## TG 50:3

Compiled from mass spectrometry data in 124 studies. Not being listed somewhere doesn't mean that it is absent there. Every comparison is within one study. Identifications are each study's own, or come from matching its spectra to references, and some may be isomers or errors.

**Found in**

- blood plasma (Homo sapiens): 20 studies
- liver (Mus musculus): 13 studies
- blood plasma (Mus musculus): 8 studies
- blood serum (Homo sapiens): 7 studies
- feces (Homo sapiens): 4 studies
- cerebral cortex (Mus musculus): 4 studies
- blood plasma (Rattus norvegicus): 4 studies
- subcutaneous adipose tissue (Homo sapiens): 3 studies
- sciatic nerve (Mus musculus): 3 studies
- breast cancer cell lines (Homo sapiens): 2 studies
- kidney cancer cell lines (Homo sapiens): 2 studies
- liver cancer cell lines (Homo sapiens): 2 studies
- prostate cancer cell lines (Homo sapiens): 2 studies
- stomach cancer cell lines (Homo sapiens): 2 studies
- thyroid cancer cells (Homo sapiens): 2 studies
- urinary tract cancer cells (Homo sapiens): 2 studies
- visceral adipose tissue (Homo sapiens): 2 studies
- urine (Homo sapiens): 2 studies
- Huh-7 Lok cells (Homo sapiens): 2 studies
- liver (Homo sapiens): 2 studies
- heart (Mus musculus): 2 studies
- cecal contents (Mus musculus): 2 studies
- kidney (Mus musculus): 2 studies
- retina (Mus musculus): 2 studies
- skeletal muscle (Mus musculus): 2 studies
- basal ganglia (Mus musculus): 2 studies
- cerebellum (Mus musculus): 2 studies
- hippocampus (Mus musculus): 2 studies
- hypothalamus (Mus musculus): 2 studies
- medulla (Mus musculus): 2 studies
- midbrain (Mus musculus): 2 studies
- olfactory bulb (Mus musculus): 2 studies
- pons (Mus musculus): 2 studies
- thalamus (Mus musculus): 2 studies
- lung airways (Mus musculus): 2 studies
- blood serum (Mus musculus): 2 studies
- liver (Rattus norvegicus): 2 studies
- feces (microbial community with Homo sapiens): 2 studies
- eggs (Aedes albopictus): 1 study
- bulb (Allium sativum): 1 study
- blood plasma (Bos taurus): 1 study
- follicular fluid (Bos taurus): 1 study
- ileum (Canis lupus familiaris): 1 study
- blood plasma (Canis lupus familiaris): 1 study
- head (Drosophila melanogaster): 1 study
- fruit (Fragaria x ananassa): 1 study
- autonomic ganglia cancer cell lines (Homo sapiens): 1 study
- biliary tract cancer cell lines (Homo sapiens): 1 study
- bone cancer cell lines (Homo sapiens): 1 study
- central nervous system cancer cell lines (Homo sapiens): 1 study
- endometrium cancer cell lines (Homo sapiens): 1 study
- haematopoietic and lymphoid cancer cell lines (Homo sapiens): 1 study
- large intestine cancer cell lines (Homo sapiens): 1 study
- lung cancer cell lines (Homo sapiens): 1 study
- esophagus cancer cell lines (Homo sapiens): 1 study
- ovary cancer cell lines (Homo sapiens): 1 study
- pancreas cancer cell lines (Homo sapiens): 1 study
- pleura cancer cell lines (Homo sapiens): 1 study
- salivary gland cancer cell lines (Homo sapiens): 1 study
- skin cancer cell lines (Homo sapiens): 1 study
- soft tissue cancer cell lines (Homo sapiens): 1 study
- upper aerodigestive tract cancer cell lines (Homo sapiens): 1 study
- MDA-MB-468 cells (Homo sapiens): 1 study
- adipocytes (Homo sapiens): 1 study
- dried blood spots (Homo sapiens): 1 study
- Huh7 cells (Homo sapiens): 1 study
- GSC 8-11 cells (Homo sapiens): 1 study
- pancreatic cyst fluid (Homo sapiens): 1 study
- skeletal muscle (Homo sapiens): 1 study
- muscle (Homo sapiens): 1 study
- AML cell lines (Homo sapiens): 1 study
- B-cell ALL cell lines (Homo sapiens): 1 study
- B-cell lymphoma cell lines (Homo sapiens): 1 study
- CML cell lines (Homo sapiens): 1 study
- Ewing sarcoma cell lines (Homo sapiens): 1 study
- T-cell ALL cell lines (Homo sapiens): 1 study
- T-cell lymphoma cell lines (Homo sapiens): 1 study
- bile duct cancer cell lines (Homo sapiens): 1 study
- chondrosarcoma cell lines (Homo sapiens): 1 study
- colorectal cancer cell lines (Homo sapiens): 1 study
- endometrial cancer cell lines (Homo sapiens): 1 study
- esophageal cancer cell lines (Homo sapiens): 1 study
- giant cell tumor cells (Homo sapiens): 1 study
- glioma cells (Homo sapiens): 1 study
- other leukemia cell lines (Homo sapiens): 1 study
- NSCLC cell lines (Homo sapiens): 1 study
- small cell lung cancer cells (Homo sapiens): 1 study
- Burkitt lymphoma cell lines (Homo sapiens): 1 study
- diffuse large B-cell lymphoma cell lines (Homo sapiens): 1 study
- Hodgkin lymphoma cell lines (Homo sapiens): 1 study
- medulloblastoma cell lines (Homo sapiens): 1 study
- melanoma cell lines (Homo sapiens): 1 study
- mesothelioma cell lines (Homo sapiens): 1 study
- multiple myeloma cells (Homo sapiens): 1 study
- neuroblastoma cell lines (Homo sapiens): 1 study
- osteosarcoma cell lines (Homo sapiens): 1 study
- ovarian cancer cell lines (Homo sapiens): 1 study
- pancreatic cancer cell lines (Homo sapiens): 1 study
- soft tissue sarcoma cells (Homo sapiens): 1 study
- upper aerodigestive cancer cells (Homo sapiens): 1 study
- K562 cells (Homo sapiens): 1 study
- tongue (Homo sapiens): 1 study
- BT-549 cells (Homo sapiens): 1 study
- CD4+ T cells (Homo sapiens): 1 study
- breast milk (Homo sapiens): 1 study
- prostate (Homo sapiens): 1 study
- 22Rv1 cells (Homo sapiens): 1 study
- BE(2) cells (Homo sapiens): 1 study
- CHLA-122 cells (Homo sapiens): 1 study
- CHLA-15 cells (Homo sapiens): 1 study
- hepatocytes (Homo sapiens): 1 study
- HCT116 cells (Homo sapiens): 1 study
- intestinal lumen (Homo sapiens): 1 study
- stool (Homo sapiens): 1 study
- HEK293T cells (Homo sapiens): 1 study
- thyroid (Homo sapiens): 1 study
- aortic valve (Homo sapiens): 1 study
- frontal cortex (Homo sapiens): 1 study
- Hep3B cells (Homo sapiens): 1 study
- A549 cells (Homo sapiens): 1 study
- juvenile whole animal (Metacarcinus magister): 1 study
- distal small intestine (Mus musculus): 1 study
- dorsal root ganglion (Mus musculus): 1 study
- macrophages (Mus musculus): 1 study
- epididymal adipose tissue (Mus musculus): 1 study
- cecum (Mus musculus): 1 study
- cecum (Mus musculus with Bacteroides thetaiotaomicron): 1 study
- blood serum (Mus musculus with Toxoplasma gondii): 1 study
- heart ventricle (Mus musculus): 1 study
- MC38 tumor (Mus musculus): 1 study
- visceral adipose tissue (Mus musculus): 1 study
- liver tumor (Mus musculus): 1 study
- feces (Mus musculus): 1 study
- CD4+ T cells (Mus musculus): 1 study
- portal vein plasma (Mus musculus): 1 study
- leaf (Ocimum basilicum): 1 study
- supraspinatus muscle (Rattus norvegicus): 1 study
- distal colon (Rattus norvegicus): 1 study
- colon (Rattus norvegicus): 1 study
- intestinal neoplasm (Rattus norvegicus): 1 study
- blood serum (Rattus norvegicus): 1 study
- gastrocnemius muscle (Rattus norvegicus): 1 study
- heart (Rattus norvegicus): 1 study
- kidney (Rattus norvegicus): 1 study
- lung (Rattus norvegicus): 1 study
- fruit (Solanum lycopersicum): 1 study

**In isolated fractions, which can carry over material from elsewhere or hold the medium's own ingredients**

- culture medium (Homo sapiens): 2 studies
- corpus luteum, lipid droplets (Bos taurus): 1 study
- blood plasma, HDL (Homo sapiens): 1 study
- skeletal muscle, mitochondria (Homo sapiens): 1 study
- frontal cortex, extracellular vesicles (Homo sapiens): 1 study
- culture medium (Mus musculus): 1 study
- kidney cortex, mitochondria (Rattus norvegicus): 1 study
- cultured cells, culture medium (Veillonella parvula): 1 study

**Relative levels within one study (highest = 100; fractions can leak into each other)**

- Mus musculus: olfactory bulb 100, cerebral cortex 53, hippocampus 49, basal ganglia 49, down to midbrain 27

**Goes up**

- diet reversal to 10% fat vs continued high-fat diet, at 24 weeks, in blood plasma of male C57BL/6 mice: 2.2-fold (n=8)
- diet reversal to 10% fat vs continued high-fat diet, both with streptozotocin, at 24 weeks, in blood plasma of male C57BL/6 mice: 2.6-fold (n=9)
- after meal vs before meal, high-fat diet, in blood plasma of rats fed a high-fat diet: 1.9-fold (n=10)
- trans vs cis unsaturated high-fat diet, in blood plasma of Ldlr-/- mice fed a high-fat diet enriched in trans unsaturated fatty acids vs blood plasma of Ldlr-/- mice fed a high-fat diet enriched in cis unsaturated fatty acids: 1.7-fold (n=10)
- PTEN, TP53, CDKN2A and CDKN2B knockout vs wild type, both 1 month old, in human iPSC-derived brain organoids: 2.3-fold (n=5)
- PTEN and TP53 knockout vs wild type, both 4 months old, in human iPSC-derived brain organoids: 4.5-fold (n=5)
- PTEN, TP53, CDKN2A and CDKN2B knockout vs wild type, both 4 months old, in human iPSC-derived brain organoids: 3.2-fold (n=5)
- humanization with healthy human stool vs germ-free, in cecal contents of germ-free mice: 2.7-fold (n=4)
- hepatocyte-conditioned medium vs fresh medium, in culture medium (glucose-free DMEM with 10 mM fructose and 10% dialyzed FBS) conditioned by primary hepatocytes from C57BL/6 mice vs fresh culture medium (glucose-free DMEM with 10 mM fructose and 10% dialyzed FBS) with no cells: 7-fold (n=3)
- high-fat diet vs control diet, at 24 weeks, in dorsal root ganglia of male C57BL/6 mice: 1.5-fold (n=10)
- diabetes vs non-diabetic controls, in dried blood spots from older men: 2.1-fold (n=5)
- outer layer of 3D spheroid vs 2D monolayer, in human HCT 116 colon carcinoma cells: 5-fold (n=4)
- infarct region 3 h after ischemia/reperfusion vs sham control, in left ventricle heart tissue of mice: 16-fold (n=6)
- infarct region 24 h after ischemia/reperfusion vs sham control, in left ventricle heart tissue of mice: 2.3-fold (n=6)
- border region 3 h after ischemia/reperfusion vs sham control, in left ventricle heart tissue of mice: 10-fold (n=6)
- oleic acid (24 h) vs basal medium, in wild-type PNPLA3 cells, in human Hep3B cells expressing wild-type PNPLA3: 3-fold (n=12)
- oleic acid (24 h) vs basal medium, in PNPLA3(I148M) cells, in human Hep3B cells expressing PNPLA3(I148M): 2.7-fold (n=12)
- fatty acid-enriched medium vs untreated, in cultured primary human hepatocytes: 1.9-fold (n=4)
- PFOA vs vehicle, in liver of female humanized PPARa mice: 2.1-fold (n=6)
- PFOA vs vehicle, in liver of male humanized PPARa mice: 6-fold (n=5)
- maternal high-fat diet vs maternal control diet, offspring on control diet, in liver of adult male C57BL/6 mice: 3.1-fold (n=5)
- high-fat diet for mother and offspring vs control diet for both, in liver of adult male C57BL/6 mice: 4.7-fold (n=4)
- 60 days after rotator cuff tear vs before tear, in left supraspinatus muscle of rats: 2.8-fold (n=5)
- obese vs lean, visceral depot, in visceral white adipose tissue pools from humans: 1.6-fold (n=3)

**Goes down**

- resistant starch diet vs control starch diet, in blood plasma of rats: 2.4-fold (n=7)
- high-fat diet vs control diet, at 16 weeks, in blood plasma of male C57BL/6 mice: 4.9-fold (n=10)
- high-fat diet vs control diet, at 24 weeks, in blood plasma of male C57BL/6 mice: 2.7-fold (n=8)
- high-fat diet with placebo vs chow diet, in plasma of C57BL/6J mice from Jackson Laboratory: 1.9-fold (n=3)
- isoproterenol-induced myocardial ischemia vs control, in plasma of male Sprague-Dawley rats: 2.1-fold (n=6)
- high-fat diet vs low-fat control diet, before meal, in blood plasma of rats fed a high-fat diet vs blood plasma of rats fed a low-fat control diet: 3.2-fold (n=10)
- myriocin vs no myriocin, both on trans-unsaturated high-fat diet, in blood plasma of Ldlr-/- mice fed a high-fat diet enriched in trans unsaturated fatty acids: 1.9-fold (n=10)
- alkylglycerol diet vs standard chow, in non-transgenic mice, in blood plasma of 26-week-old female mice: 1.9-fold (n=11)
- alkylglycerol diet vs standard chow, in dilated cardiomyopathy, in blood plasma of 26-week-old male mice: 2.2-fold (n=8)
- fasted vs fed in TgL mice after tamoxifen, in serum of adult mice: 2.7-fold (n=4)
- eleostearic acid (25 µM, 8 h) vs vehicle, both with non-targeting siRNA, in human BT-549 breast cancer cells: 1.6-fold (n=3)
- fish oil vs control, in colon of rats: 2-fold (n=3)
- fish oil vs no fish oil, both with AOM, in colon of rats: 1.8-fold (n=3)
- diet reversal to 10% fat vs continued high-fat diet, at 24 weeks, in dorsal root ganglia of male C57BL/6 mice: 2.5-fold (n=10)
- exclusive enteral nutrition diet vs omnivore diet, in stool of healthy adult volunteers: 1.7-fold (n=10)
- 8 weeks of endurance training vs sedentary control, in heart of adult male F344 rats: 1.7-fold (n=5)
- alkylglycerol diet vs standard chow, in non-transgenic mice, in ventricles of 26-week-old female mice: 1.9-fold (n=11)
- alkylglycerol diet vs standard chow, in dilated cardiomyopathy, in ventricles of 26-week-old male mice: 1.7-fold (n=8)
- aged (112 weeks) vs young (8 weeks), in liver of male C57BL/6J mice: 1.5-fold (n=5)
- macrophage Hif1a knockout vs wild type, maternal high-fat diet and control diet for offspring, in liver of adult male C57BL/6 mice: 4.1-fold (n=5)
- TgLC (tamoxifen-induced LIF) vs TgL control, both fasted, in liver of TgL and TgLC transgenic mice injected with tamoxifen: 1.8-fold (n=8)
- myriocin vs no myriocin, both on cis-fatty-acid high-fat diet, in liver of Ldlr-/- mice: 1.9-fold (n=10)

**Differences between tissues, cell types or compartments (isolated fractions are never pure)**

- liver vs pancreas cancer cell lines, in Homo sapiens: 2.5-fold higher (n=25)